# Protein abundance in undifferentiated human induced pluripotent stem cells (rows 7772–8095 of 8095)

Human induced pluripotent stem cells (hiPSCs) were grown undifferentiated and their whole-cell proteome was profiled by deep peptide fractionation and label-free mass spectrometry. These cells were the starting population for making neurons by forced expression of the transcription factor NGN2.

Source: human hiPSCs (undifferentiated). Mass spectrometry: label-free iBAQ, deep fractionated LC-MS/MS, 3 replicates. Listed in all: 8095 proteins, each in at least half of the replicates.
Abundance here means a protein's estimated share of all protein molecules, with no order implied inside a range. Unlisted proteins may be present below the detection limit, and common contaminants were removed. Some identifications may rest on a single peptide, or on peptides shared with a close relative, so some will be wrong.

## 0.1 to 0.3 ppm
ATP-binding cassette sub-family C member 10 (ABCC10) [Q5T3U5]; ATP-binding cassette sub-family C member 4 (ABCC4) [O15439]; Lysosomal cobalamin transporter ABCD4 (ABCD4) [O14678]; Monoacylglycerol lipase ABHD2 (ABHD2) [P08910]; Monoacylglycerol lipase ABHD6 (ABHD6) [Q9BV23]; Actin-binding LIM protein 3 (ABLIM3) [O94929]; Ankyrin repeat- and BTB/POZ domain-containing protein 3 (ABTB3) [A6QL63]; A disintegrin and metalloproteinase with thrombospondin motifs 16 (ADAMTS16) [Q8TE57]; Adenylate cyclase type 3 (ADCY3) [O60266]; Ferroptosis suppressor protein 1 (AIFM2) [Q9BRQ8]; Alpha-ketoglutarate-dependent dioxygenase alkB homolog 7, mitochondrial (ALKBH7) [Q9BT30]; Protein angel homolog 2 (ANGEL2) [Q5VTE6]; Apoptosis-resistant E3 ubiquitin protein ligase 1 (AREL1) [O15033]; Arginase-1 (ARG1) [P05089]; Rho GTPase-activating protein 42 (ARHGAP42) [A6NI28]; Arylsulfatase D (ARSD) [P51689]; Acid-sensing ion channel 1 (ASIC1) [P78348]; Aspartate beta-hydroxylase domain-containing protein 2 (ASPHD2) [Q6ICH7]; Polyamine-transporting ATPase 13A2 (ATP13A2) [Q9NQ11].
UDP-GalNAc:beta-1,3-N-acetylgalactosaminyltransferase 2 (B3GALNT2) [Q8NCR0]; N-acetyl-beta-glucosaminyl-glycoprotein 4-beta-N-acetylgalactosaminyltransferase 1 (B4GALNT4) [Q76KP1]; BBSome complex member BBS1 (BBS1) [Q8NFJ9]; Brevican core protein (BCAN) [Q96GW7]; BEN domain-containing protein 4 (BEND4) [Q6ZU67]; Polycomb complex protein BMI-1 (BMI1) [P35226]; BMP/retinoic acid-inducible neural-specific protein 1 (BRINP1) [O60477]; Protein C19orf12 (C19orf12) [Q9NSK7]; Uncharacterized protein C3orf18 (C3orf18) [Q9UK00]; Carbonic anhydrase 3 (CA3) [P07451]; Carbonic anhydrase-related protein (CA8) [P35219]; Voltage-dependent T-type calcium channel subunit alpha-1H (CACNA1H) [O95180]; Voltage-dependent calcium channel subunit alpha-2/delta-3 (CACNA2D3) [Q8IZS8]; Calcyphosin (CAPS) [Q13938]; Cerebellin-1 (CBLN1) [P23435]; Carbonyl reductase [NADPH] 3 (CBR3) [O75828]; Chromobox protein homolog 6 (CBX6) [O95503]; Coiled-coil domain-containing protein 117 (CCDC117) [Q8IWD4]; Coiled-coil domain-containing protein 149 (CCDC149) [Q6ZUS6].
Serine-rich coiled-coil domain-containing protein 2 (CCSER2) [Q9H7U1]; T-complex protein 1 subunit zeta-2 (CCT6B) [Q92526]; CD99 antigen (CD99) [P14209]; Cdc42 effector protein 1 (CDC42EP1) [Q00587]; Cadherin-12 (CDH12) [P55289]; Cadherin-13 (CDH13) [P55290]; Cadherin-24 (CDH24) [Q86UP0]; CDK5 regulatory subunit-associated protein 2 (CDK5RAP2) [Q96SN8]; Centrosomal protein of 78 kDa (CEP78) [Q5JTW2]; Cocaine esterase (CES2) [O00748]; Cell growth regulator with EF hand domain protein 1 (CGREF1) [Q99674]; Chordin (CHRD) [Q9H2X0]; Creatine kinase M-type (CKM) [P06732]; Chloride channel protein 2 (CLCN2) [P51788]; Claudin-10 (CLDN10) [P78369]; Calsyntenin-2 (CLSTN2) [Q9H4D0]; Clathrin heavy chain 2 (CLTCL1) [P53675]; CCR4-NOT transcription complex subunit 6 (CNOT6) [Q9ULM6]; Centlein (CNTLN) [Q9NXG0].
Contactin-5 (CNTN5) [O94779]; Collagen alpha-2(V) chain (COL5A2) [P05997]; Carboxypeptidase Q (CPQ) [Q9Y646]; Ceramide-1-phosphate transfer protein (CPTP) [Q5TA50]; Cytochrome P450 2J2 (CYP2J2) [P51589]; DENN domain-containing protein 11 (DENND11) [A4D1U4]; DENN domain-containing protein 5A (DENND5A) [Q6IQ26]; Integral membrane protein DGCR2/IDD (DGCR2) [P98153]; Putative pre-mRNA-splicing factor ATP-dependent RNA helicase DHX32 (DHX32) [Q7L7V1]; Protein dispatched homolog 1 (DISP1) [Q96F81]; Protein dispatched homolog 3 (DISP3) [Q9P2K9]; Dynein axonemal assembly factor 9 (DNAAF9) [Q5TEA3]; Dedicator of cytokinesis protein 2 (DOCK2) [Q92608]; Probable E3 ubiquitin-protein ligase DTX3 (DTX3) [Q8N9I9]; Dual specificity protein phosphatase 8 (DUSP8) [Q13202]; EH domain-containing protein 2 (EHD2) [Q9NZN4]; Endosome/lysosome-associated apoptosis and autophagy regulator 1 (ELAPOR1) [Q6UXG2]; Very long chain fatty acid elongase 4 (ELOVL4) [Q9GZR5]; Epoxide hydrolase 3 (EPHX3) [Q9H6B9].
Ethanolamine kinase 2 (ETNK2) [Q9NVF9]; Ecotropic viral integration site 5 protein homolog (EVI5) [O60447]; Protein lifeguard 2 (FAIM2) [Q9BWQ8]; Protein FAM167A (FAM167A) [Q96KS9]; Protein FAM200A (FAM200A) [Q8TCP9]; Protein FAM200C (FAM200C) [Q8IZ13]; Fanconi anemia group E protein (FANCE) [Q9HB96]; F-box/LRR-repeat protein 7 (FBXL7) [Q9UJT9]; F-box only protein 9 (FBXO9) [Q9UK97]; F-box/WD repeat-containing protein 5 (FBXW5) [Q969U6]; F-BAR and double SH3 domains protein 2 (FCHSD2) [O94868]; FYVE, RhoGEF and PH domain-containing protein 3 (FGD3) [Q5JSP0]; FHF complex subunit HOOK-interacting protein 2B (FHIP2B) [Q86V87]; Acyl-coenzyme A diphosphatase FITM2 (FITM2) [Q8N6M3]; Forkhead box protein H1 (FOXH1) [O75593]; FERM domain-containing protein 3 (FRMD3) [A2A2Y4]; FERM and PDZ domain-containing protein 4 (FRMPD4) [Q14CM0]; Ferric-chelate reductase 1 (FRRS1) [Q6ZNA5]; Galactoside alpha-(1,2)-fucosyltransferase 1 (FUT1) [P19526].
Frizzled-3 (FZD3) [Q9NPG1]; Fizzy-related protein homolog (FZR1) [Q9UM11]; Polypeptide N-acetylgalactosaminyltransferase 11 (GALNT11) [Q8NCW6]; GRB2-associated and regulator of MAPK protein 1 (GAREM1) [Q9H706]; GAS2-like protein 3 (GAS2L3) [Q86XJ1]; Growth arrest-specific protein 6 (GAS6) [Q14393]; Glycerophosphodiester phosphodiesterase domain-containing protein 5 (GDPD5) [Q8WTR4]; D-glucuronyl C5-epimerase (GLCE) [O94923]; Guanine nucleotide-binding protein G(olf) subunit alpha (GNAL) [P38405]; Golgin subfamily A member 7B (GOLGA7B) [Q2TAP0]; G-protein coupled receptor-associated sorting protein 1 (GPRASP1) [Q5JY77]; G protein-regulated inducer of neurite outgrowth 2 (GPRIN2) [O60269]; GREB1-like protein (GREB1L) [Q9C091]; Hepatic and glial cell adhesion molecule (HEPACAM) [Q14CZ8]; Probable E3 ubiquitin-protein ligase HERC3 (HERC3) [Q15034]; Heparan-alpha-glucosaminide N-acetyltransferase (HGSNAT) [Q68CP4]; Gamma-interferon-inducible protein 16 (IFI16) [Q16666]; Inositol polyphosphate 4-phosphatase type II (INPP4B) [O15327]; IQ motif and SEC7 domain-containing protein 3 (IQSEC3) [Q9UPP2].
Interleukin-1 receptor-associated kinase 1 (IRAK1) [P51617]; Integrin alpha-1 (ITGA1) [P56199]; Katanin-interacting protein (KATNIP) [O60303]; Potassium voltage-gated channel subfamily A member 3 (KCNA3) [P22001]; Voltage-gated potassium channel subunit beta-2 (KCNAB2) [Q13303]; Small conductance calcium-activated potassium channel protein 1 (KCNN1) [Q92952]; BTB/POZ domain-containing protein KCTD8 (KCTD8) [Q6ZWB6]; Lysine-specific demethylase 5D (KDM5D) [Q9BY66]; Uncharacterized protein KIAA0232 (KIAA0232) [Q92628]; Krueppel-like factor 12 (KLF12) [Q9Y4X4]; Dolichyl-diphosphooligosaccharide--protein glycosyltransferase subunit KCP2 (KRTCAP2) [Q8N6L1]; LanC-like protein 3 (LANCL3) [Q6ZV70]; tRNA wybutosine-synthesizing protein 4 (LCMT2) [O60294]; Ligand-dependent nuclear receptor corepressor-like protein (LCORL) [Q8N3X6]; Leucine-rich glioma-inactivated protein 1 (LGI1) [O95970]; LIM/homeobox protein Lhx1 (LHX1) [P48742]; LIM domain transcription factor LMO4 (LMO4) [P61968]; Acyl-CoA:lysophosphatidylglycerol acyltransferase 1 (LPGAT1) [Q92604]; Leucine-rich repeat and fibronectin type-III domain-containing protein 2 (LRFN2) [Q9ULH4].
Low-density lipoprotein receptor-related protein 2 (LRP2) [P98164]; Low-density lipoprotein receptor-related protein 4 (LRP4) [O75096]; Leucine-rich repeat-containing protein 75A (LRRC75A) [Q8NAA5]; Leucine-rich repeat transmembrane neuronal protein 2 (LRRTM2) [O43300]; LYR motif-containing protein 2 (LYRM2) [Q9NU23]; LysM and putative peptidoglycan-binding domain-containing protein 3 (LYSMD3) [Q7Z3D4]; Lysozyme C (LYZ) [P61626]; Melanoma-associated antigen E1 (MAGEE1) [Q9HCI5]; MAP6 domain-containing protein 1 (MAP6D1) [Q9H9H5]; Microtubule-associated protein 9 (MAP9) [Q49MG5]; C-Jun-amino-terminal kinase-interacting protein 2 (MAPK8IP2) [Q13387]; MAP3K12-binding inhibitory protein 1 (MBIP) [Q9NS73]; Membrane-bound transcription factor site-1 protease (MBTPS1) [Q14703]; MyoD family inhibitor domain-containing protein (MDFIC) [Q9P1T7]; Mediator of RNA polymerase II transcription subunit 13 (MED13) [Q9UHV7]; Major facilitator superfamily domain-containing protein 3 (MFSD3) [Q96ES6]; Mitotic deacetylase-associated SANT domain protein (MIDEAS) [Q6PJG2]; Mitoguardin 2 (MIGA2) [Q7L4E1]; Stromelysin-3 (MMP11) [P24347].
72 kDa type IV collagenase (MMP2) [P08253]; Maestro heat-like repeat-containing protein family member 1 (MROH1) [Q8NDA8]; Metallothionein-1G (MT1G) [P13640]; Methenyltetrahydrofolate synthase domain-containing protein (MTHFSD) [Q2M296]; N-acetylaspartate synthetase (NAT8L) [Q8N9F0]; Nuclear receptor coactivator 1 (NCOA1) [Q15788]; Nebulette (NEBL) [O76041]; Actin remodeling regulator NHS (NHS) [Q6T4R5]; Nicotinamide/nicotinic acid mononucleotide adenylyltransferase 3 (NMNAT3) [Q96T66]; Nucleolar protein 3 (NOL3) [O60936]; Nucleolar protein 4 (NOL4) [O94818]; Nephronectin (NPNT) [Q6UXI9]; Neuronal pentraxin receptor (NPTXR) [O95502]; Nuclear receptor subfamily 2 group C member 2 (NR2C2) [P49116]; Nuclear receptor-interacting protein 1 (NRIP1) [P48552]; Protein N-terminal asparagine amidohydrolase (NTAN1) [Q96AB6]; Netrin-1 (NTN1) [O95631]; BDNF/NT-3 growth factors receptor (NTRK2) [Q16620]; Noelin (OLFM1) [Q99784].
Oxysterol-binding protein 2 (OSBP2) [Q969R2]; InaD-like protein (PATJ) [Q8NI35]; Pecanex-like protein 3 (PCNX3) [Q9H6A9]; Polyhomeotic-like protein 2 (PHC2) [Q8IXK0]; PH domain leucine-rich repeat-containing protein phosphatase 2 (PHLPP2) [Q6ZVD8]; Phosphatidylinositol 4,5-bisphosphate 3-kinase catalytic subunit delta isoform (PIK3CD) [O00329]; Group 3 secretory phospholipase A2 (PLA2G3) [Q9NZ20]; Paraneoplastic antigen Ma2 (PNMA2) [Q9UL42]; Paraneoplastic antigen-like protein 8B (PNMA8B) [Q9ULN7]; DNA polymerase subunit gamma-2 (POLG2) [Q9UHN1]; Nuclear envelope pore membrane protein POM 121C (POM121C) [A8CG34]; Protein-serine O-palmitoleoyltransferase porcupine (PORCN) [Q9H237]; Putative beta-actin-like protein 3 (POTEKP) [Q9BYX7]; Inositol hexakisphosphate and diphosphoinositol-pentakisphosphate kinase 1 (PPIP5K1) [Q6PFW1]; Protein phosphatase 1 regulatory subunit 3F (PPP1R3F) [Q6ZSY5]; PR domain zinc finger protein 10 (PRDM10) [Q9NQV6]; Prickle-like protein 2 (PRICKLE2) [Q7Z3G6]; Protein prune homolog 2 (PRUNE2) [Q8WUY3]; Prostaglandin reductase 3 (PTGR3) [Q8N4Q0].
Ras-related protein Rab-40C (RAB40C) [Q96S21]; Helicase ARIP4 (RAD54L2) [Q9Y4B4]; Retinoblastoma-like protein 2 (RBL2) [Q08999]; RNA-binding protein 41 (RBM41) [Q96IZ5]; Receptor expression-enhancing protein 4 (REEP4) [Q9H6H4]; N-acylglucosamine 2-epimerase (RENBP) [P51606]; Repulsive guidance molecule A (RGMA) [Q96B86]; Rho-related BTB domain-containing protein 1 (RHOBTB1) [O94844]; E3 ubiquitin-protein ligase RNF166 (RNF166) [Q96A37]; RNA-binding region-containing protein 3 (RNPC3) [Q96LT9]; Serine/Arginine-related protein 53 (RSRC1) [Q96IZ7]; Protein sel-1 homolog 3 (SEL1L3) [Q68CR1]; Semaphorin-4F (SEMA4F) [O95754]; Beta-sarcoglycan (SGCB) [Q16585]; Sphingosine-1-phosphate phosphatase 1 (SGPP1) [Q9BX95]; Small G protein signaling modulator 1 (SGSM1) [Q2NKQ1]; SUMO-interacting motif-containing protein 1 (SIMC1) [Q8NDZ2]; Monocarboxylate transporter 10 (SLC16A10) [Q8TF71]; Solute carrier family 22 member 15 (SLC22A15) [Q8IZD6].
Peroxisomal membrane protein PMP34 (SLC25A17) [O43808]; Mitochondrial glutamate carrier 2 (SLC25A18) [Q9H1K4]; Vesicular inhibitory amino acid transporter (SLC32A1) [Q9H598]; Schlafen family member 5 (SLFN5) [Q08AF3]; Slit homolog 2 protein (SLIT2) [O94813]; SWI/SNF-related matrix-associated actin-dependent regulator of chromatin subfamily A member 2 (SMARCA2) [P51531]; snRNA-activating protein complex subunit 2 (SNAPC2) [Q13487]; Sorting nexin-14 (SNX14) [Q9Y5W7]; Sorting nexin-16 (SNX16) [P57768]; DNA repair-scaffolding protein (SPIDR) [Q14159]; Signal transducer and activator of transcription 5A (STAT5A) [P42229]; SUN domain-containing ossification factor (SUCO) [Q9UBS9]; Synaptic vesicle glycoprotein 2B (SV2B) [Q7L1I2]; KICSTOR complex protein SZT2 (SZT2) [Q5T011]; TBC1 domain family member 25 (TBC1D25) [Q3MII6]; Tudor domain-containing protein 7 (TDRD7) [Q8NHU6]; Poly(A) RNA polymerase GLD2 (TENT2) [Q6PIY7]; Testis-expressed protein 2 (TEX2) [Q8IWB9]; Tissue factor pathway inhibitor (TFPI) [P10646].
Thrombospondin type-1 domain-containing protein 4 (THSD4) [Q6ZMP0]; Transmembrane protein 101 (TMEM101) [Q96IK0]; Transmembrane protein 115 (TMEM115) [Q12893]; Transmembrane protein 141 (TMEM141) [Q96I45]; Transmembrane protein 143 (TMEM143) [Q96AN5]; Endosomal/lysosomal proton channel TMEM175 (TMEM175) [Q9BSA9]; Transmembrane protein 198 (TMEM198) [Q66K66]; Transmembrane protein 263 (TMEM263) [Q8WUH6]; Transmembrane protein 268 (TMEM268) [Q5VZI3]; Transmembrane protease serine 2 (TMPRSS2) [O15393]; DNA topoisomerase I, mitochondrial (TOP1MT) [Q969P6]; Tumor protein D53 (TPD52L1) [Q16890]; Transient receptor potential cation channel subfamily M member 4 (TRPM4) [Q8TD43]; Tetratricopeptide repeat protein 12 (TTC12) [Q9H892]; Tubby protein homolog (TUB) [P50607]; Thioredoxin domain-containing protein 15 (TXNDC15) [Q96J42]; Ubiquitin-conjugating enzyme E2 J2 (UBE2J2) [Q8N2K1]; Ubinuclein-1 (UBN1) [Q9NPG3]; Ubiquitin carboxyl-terminal hydrolase 30 (USP30) [Q70CQ3].
Ubiquitin carboxyl-terminal hydrolase 31 (USP31) [Q70CQ4]; Ubiquitin carboxyl-terminal hydrolase 37 (USP37) [Q86T82]; Ubiquitin carboxyl-terminal hydrolase 40 (USP40) [Q9NVE5]; Ubiquitin carboxyl-terminal hydrolase 54 (USP54) [Q70EL1]; WASH complex subunit 2A (WASHC2A) [Q641Q2]; WD repeat-containing protein 17 (WDR17) [Q8IZU2]; WD repeat-containing protein 25 (WDR25) [Q64LD2]; DNA repair protein XRCC3 (XRCC3) [O43542]; Xylulose kinase (XYLB) [O75191]; Protein YIPF2 (YIPF2) [Q9BWQ6]; rRNA N(6)-adenosine-methyltransferase ZCCHC4 (ZCCHC4) [Q9H5U6]; Palmitoyltransferase ZDHHC18 (ZDHHC18) [Q9NUE0]; Palmitoyltransferase ZDHHC21 (ZDHHC21) [Q8IVQ6]; Palmitoyltransferase ZDHHC9 (ZDHHC9) [Q9Y397]; Zinc fingers and homeoboxes protein 1 (ZHX1) [Q9UKY1]; Zinc finger protein with KRAB and SCAN domains 1 (ZKSCAN1) [P17029]; Zinc finger protein 516 (ZNF516) [Q92618]; Zinc finger protein 652 (ZNF652) [Q9Y2D9]; Zinc finger protein 784 (ZNF784) [Q8NCA9].
Zinc finger protein 865 (ZNF865) [P0CJ78]; Zinc finger and SCAN domain-containing protein 2 (ZSCAN2) [Q7Z7L9].

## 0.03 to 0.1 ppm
ADP-ribosylation factor-like protein 4C (ARL4C) [P56559]; Arylsulfatase K (ARSK) [Q6UWY0]; Ataxin-7-like protein 2 (ATXN7L2) [Q5T6C5]; Beta-1,4-galactosyltransferase 3 (B4GALT3) [O60512]; Protein BEX4 (BEX4) [Q9NWD9]; Basic immunoglobulin-like variable motif-containing protein (BIVM) [Q86UB2]; Uncharacterized protein C1orf21 (C1orf21) [Q9H246]; Cdc42 effector protein 3 (CDC42EP3) [Q9UKI2]; Phosphatidate cytidylyltransferase 1 (CDS1) [Q92903]; Centromere protein I (CENPI) [Q92674].
Cell growth regulator with RING finger domain protein 1 (CGRRF1) [Q99675]; Dihydropyrimidine dehydrogenase [NADP(+)] (DPYD) [Q12882]; Eukaryotic translation initiation factor 4E type 3 (EIF4E3) [Q8N5X7]; ETS domain-containing protein Elk-1 (ELK1) [P19419]; Ectonucleoside triphosphate diphosphohydrolase 7 (ENTPD7) [Q9NQZ7]; Ephrin type-A receptor 10 (EPHA10) [Q5JZY3]; Ephrin type-A receptor 4 (EPHA4) [P54764]; Exostosin-1 (EXT1) [Q16394]; Fidgetin-like protein 2 (FIGNL2) [A6NMB9]; HLA class II histocompatibility antigen, DR alpha chain (HLA-DRA) [P01903].
Immunoglobulin superfamily DCC subclass member 3 (IGDCC3) [Q8IVU1]; Immunoglobulin superfamily member 11 (IGSF11) [Q5DX21]; Zinc finger protein Eos (IKZF4) [Q9H2S9]; Phosphatidylinositol polyphosphate 5-phosphatase type IV (INPP5E) [Q9NRR6]; Phosphatidylinositol 4,5-bisphosphate 5-phosphatase A (INPP5J) [Q15735]; Bifunctional arginine demethylase and lysyl-hydroxylase JMJD6 (JMJD6) [Q6NYC1]; ATP-sensitive inward rectifier potassium channel 11 (KCNJ11) [Q14654]; BTB/POZ domain-containing protein KCTD1 (KCTD1) [Q719H9]; Uncharacterized protein KIAA1958 (KIAA1958) [Q8N8K9]; Lactase/phlorizin hydrolase (LCT) [P09848].
E3 ubiquitin-protein ligase MIB2 (MIB2) [Q96AX9]; Small ribosomal subunit protein bS18m (MRPS18C) [Q9Y3D5]; Nicolin-1 (NICN1) [Q9BSH3]; Neuroligin-4, Y-linked (NLGN4Y) [Q8NFZ3]; PPP2R1A-PPP2R2A-interacting phosphatase regulator 1 (PABIR1) [Q96E09]; Membrane progestin receptor epsilon (PAQR9) [Q6ZVX9]; Protein mono-ADP-ribosyltransferase PARP16 (PARP16) [Q8N5Y8]; Platelet-derived growth factor receptor beta (PDGFRB) [P09619]; Proline-rich protein 5 (PRR5) [P85299]; Receptor-type tyrosine-protein phosphatase R (PTPRR) [Q15256].
Ras association domain-containing protein 4 (RASSF4) [Q9H2L5]; Retrotransposon Gag-like protein 8A (RTL8A) [Q9BWD3]; Histone deacetylase complex subunit SAP30L (SAP30L) [Q9HAJ7]; Nucleotide exchange factor SIL1 (SIL1) [Q9H173]; Sorting nexin-25 (SNX25) [Q9H3E2]; Transcription factor Sp4 (SP4) [Q02446]; Lactosylceramide alpha-2,3-sialyltransferase (ST3GAL5) [Q9UNP4]; Transcription factor E3 (TFE3) [P19532]; Tumor necrosis factor alpha-induced protein 2 (TNFAIP2) [Q03169]; tRNA methyltransferase 10 homolog A (TRMT10A) [Q8TBZ6].
Tetratricopeptide repeat protein 39B (TTC39B) [Q5VTQ0]; Ubiquitin-protein ligase E3B (UBE3B) [Q7Z3V4]; Zinc finger protein 82 homolog (ZFP82) [Q8N141]; Zinc finger protein 518A (ZNF518A) [Q6AHZ1]; Zinc finger protein 606 (ZNF606) [Q8WXB4]; Zinc finger protein 91 (ZNF91) [Q05481].